NAD-dependent dihydropyrimidine dehydrogenase subunit PreT (preT) in Escherichia coli

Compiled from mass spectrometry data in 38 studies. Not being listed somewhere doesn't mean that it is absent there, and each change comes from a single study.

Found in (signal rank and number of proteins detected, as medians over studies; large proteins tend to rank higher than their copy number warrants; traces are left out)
• cultured cells (Escherichia coli with Eggerthella lenta)  #340 of 1300 (1 study)
• cultured cells (Escherichia coli with Escherichia phage hildybeyeler)  #610 of 2400 (1 study)
• cultured cells  #710 of 2000 (31 studies, middle half 440 to 1100)
• cultured cells (Escherichia coli with Piromyces finnis)  #660 of 1600 (1 study)
• biofilm  #950 of 2100 (2 studies, 900 to 1000)

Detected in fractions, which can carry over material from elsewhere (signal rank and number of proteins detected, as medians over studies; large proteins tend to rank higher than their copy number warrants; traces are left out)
• cultured cells, Tris-soluble fraction  #200 of 830 (1 study)
• cultured cells, insoluble fraction  #360 of 1500 (2 studies, 220 to 510)
• cultured cells, membrane vesicles, gradient fraction 8  #490 of 2000 (1 study)
• cultured cells, membrane vesicles  #440 of 1500 (1 study)

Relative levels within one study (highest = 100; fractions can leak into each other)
• fractions of cultured cells: membrane vesicles, gradient fraction 8 100, membrane vesicles 88, membrane vesicles, gradient fraction 11 85, membrane vesicles, gradient fraction 10 75, down to membrane vesicles, gradient fraction 3 39

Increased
• Escherichia coli ATCC 25922 grown to early stationary phase in Mueller-Hinton broth; nitroxoline-resistant mutant M1 vs wild type: 6.1× (n=4)
• Escherichia coli K-12 MG1655 cultures; lon E240K suppressor vs rnpA49 parent, both at 30 C: 2.9× (n=2)
• Escherichia coli K-12 MG1655 cultures; lon E240K suppressor vs rnpA49 parent, both at 40 C: 3× (n=2)
• Escherichia coli BW25113 cells grown anaerobically in LB with nitrate; tusA deletion vs wild type: 2.6× (n=3)

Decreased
• Escherichia coli MG1655 cells grown in LB; dnaKJ deletion vs wild type: 1.7× (n=2)
• Escherichia coli BW25113 cultures carrying the pMW118 vector; CP4-57 prophage deletion vs wild type, both with pMW118 vector: 1.6× (n=3)
• Escherichia coli K-12 MG1655 cells grown in MOPS glucose minimal medium; fur deletion vs wild type, anaerobic growth: 120× (n=3)
• Escherichia coli K-12 MG1655 cells grown in MOPS glucose minimal medium; aerobic vs anaerobic growth, wild type: 21× (n=3)
• Escherichia coli K-12 cells growing in LB; 90 min outgrowth vs stationary phase (0 min): 3.5× (n=2)
• Escherichia coli BW25113 cells grown anaerobically in LB with nitrate; 2,2'-dipyridyl (iron chelation) vs no chelator, in tusA deletion: quantified only in ΔtusA (n=3)
• Escherichia coli BW25113 cells grown in Mueller Hinton broth, exponential phase; tolC ybjP double deletion vs wild type, exponential phase: 1.8× (n=3)
• Escherichia coli BW25113 cells grown in Mueller Hinton broth, stationary phase; tolC ybjP double deletion vs wild type, stationary phase: 1.6× (n=3)

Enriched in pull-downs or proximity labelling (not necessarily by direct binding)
• soluble lysate of Escherichia coli on Ni-NTA columns; Resc4 pull-down vs column without bait: quantified only in Resc4 bait (n=2)

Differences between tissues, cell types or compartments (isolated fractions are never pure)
• Escherichia coli K-12 MG1655 cells grown in LB to early stationary phase; Tris/Triton X-100-soluble fraction vs Tris-soluble fraction: quantified only in Tris-soluble (n=3)